Ampd2 (AMP deaminase 2) in Rattus norvegicus

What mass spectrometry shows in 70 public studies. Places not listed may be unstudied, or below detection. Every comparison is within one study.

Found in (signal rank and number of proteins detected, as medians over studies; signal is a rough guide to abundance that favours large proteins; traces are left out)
INS-1 832/13 cells  rank 180 of 3200 (1 study)
INS-1 cells  rank 400 of 5000 (1 study)
lateral septum  rank 390 of 3800 (1 study)
INS-1E cells  rank 590 of 6300 (2 studies, 410 to 770)
nucleus accumbens  rank 690 of 5900 (2 studies, 480 to 900)
cerebellum molecular layer  rank 650 of 5100 (1 study)
frontal cortex  rank 830 of 5800 (2 studies, 650 to 1000)
primitive heart tube  rank 990 of 7100 (1 study)
hippocampus  rank 790 of 4400 (9 studies, middle half 720 to 1300)
medial amygdala  rank 830 of 4500 (1 study)
cerebellar white matter  rank 880 of 4900 (1 study)
spinal cord  rank 940 of 5500 (4 studies, 420 to 1400)
neurointermediate lobe of pituitary  rank 1100 of 7400 (2 studies)
Sertoli cells  rank 1000 of 4400 (1 study)
heart primordium  rank 1300 of 7200 (1 study)
spermatocytes  rank 1100 of 4300 (1 study)
ependymal cells  rank 600 of 1100 (1 study)
cortical neurons  rank 1100 of 3300 (2 studies, 960 to 1100)
NR8383 cells  rank 1100 of 3600 (2 studies, 780 to 1500)
spleen  rank 980 of 2600 (1 study)
oligodendrocyte precursor cells  rank 1100 of 3400 (1 study)
spermatids  rank 1300 of 4200 (1 study)
PC12 cells  rank 1200 of 3600 (3 studies, 790 to 1300)
C6 cells  rank 780 of 1300 (1 study)
lung  rank 1500 of 5100 (3 studies, 1100 to 3500)
brain  rank 1200 of 3300 (7 studies, 830 to 2100)
medial prefrontal cortex  rank 1400 of 4500 (1 study)
trigeminal ganglion  rank 1500 of 4800 (1 study)
RCS cells  rank 1300 of 3400 (1 study)
NR8383 macrophages  rank 890 of 1300 (1 study)
cultured neuronal cells  rank 2000 of 6300 (1 study)
spinal dorsal horn  rank 1000 of 1700 (1 study)
kidney  rank 1800 of 5100 (5 studies, 1500 to 3400)
liver  rank 1600 of 3500 (9 studies, middle half 1300 to 1700)
testis  rank 1500 of 2900 (3 studies, 1400 to 3200)
neocortex  rank 1800 of 3300 (1 study)
cerebral cortex  rank 2100 of 3900 (1 study)
cardiomyocytes  rank 2600 of 5500 (1 study)
thymus  rank 2600 of 3800 (1 study)
heart  rank 3500 of 6500 (2 studies, 3200 to 3800)
bone marrow mesenchymal stromal cells  rank 3800 of 7300 (1 study)
kidney tubules  rank 3800 of 5900 (1 study)
glomerulus  rank 4100 of 6200 (1 study)
left atrium  rank 3900 of 5600 (1 study)
right atrium  rank 4000 of 5700 (1 study)

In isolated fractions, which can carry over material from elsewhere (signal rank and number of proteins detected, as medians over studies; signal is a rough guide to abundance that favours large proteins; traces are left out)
INS-1E cells, cytoplasm  rank 310 of 6800 (1 study)
frontal cortex, synaptosomes  rank 820 of 6700 (1 study)
cultured neurons, membranes  rank 550 of 2300 (1 study)
hippocampus, synaptoneurosomes  rank 1100 of 3800 (1 study)

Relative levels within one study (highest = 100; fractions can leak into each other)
tumor cell spheroids 100, angiotumoroids 76, microvascular fragment spheroids 37
fractions of INS-1E cells: cytoplasm 100, whole 28, nucleus 4, membranes 4

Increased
angiotumoroids of primary rat breast tumor cells co-cultured with adipose-derived microvascular fragments in low-attachment culture vs spheroids of rat adipose-derived microvascular fragments grown in low-attachment culture | angiotumoroid (tumor cells plus microvascular fragments) vs microvascular fragment spheroid | 2× (n=4)
neonatal rat ventricular myocytes in culture | Tbx18 transduction vs GFP transduction | 1.3× (n=5)

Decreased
liver of adult female Wistar rats | pregnancy (day 18 of gestation) vs non-pregnant | 1.5× (n=7)

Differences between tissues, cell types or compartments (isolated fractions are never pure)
Rattus norvegicus brain | synaptic vesicle fraction vs synaptosome fraction | 2.5× lower (n=3)
Rattus norvegicus INS-1E cells | cytoplasm vs total lysate | 2.7× higher (n=3)
Rattus norvegicus INS-1E cells | membrane fraction vs total lysate | 9.7× lower (n=3)
Rattus norvegicus INS-1E cells | nucleus vs total lysate | 7× lower (n=3)

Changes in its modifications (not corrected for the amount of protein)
S135 phosphorylation (Q02356): differentiated rat L6 myotubes | DNP vs untreated | 3× higher (n=4)
S135 phosphorylation (Q02356): differentiated rat L6 myotubes | aripiprazole vs untreated | 6.6× higher (n=4)
S135 phosphorylation (Q02356): differentiated rat L6 myotubes | AICAR and A-769662 vs untreated | 3.2× higher (n=3)
S135 phosphorylation (Q02356): differentiated rat L6 myotubes | hyperosmotic stress vs untreated | 2.2× higher (n=3)
S79 phosphorylation (Q02356): differentiated rat L6 myotubes | thapsigargin vs untreated | 2× higher (n=4)